DNA-directed RNA polymerase subunit beta (LOC100810288) in Glycine max

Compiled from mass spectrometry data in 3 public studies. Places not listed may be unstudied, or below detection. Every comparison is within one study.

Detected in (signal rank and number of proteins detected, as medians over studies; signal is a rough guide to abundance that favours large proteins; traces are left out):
root | no. 2600 of 5500 (1 study)
radicle | no. 2000 of 3100 (1 study)
leaf | no. 3400 of 7200 (1 study)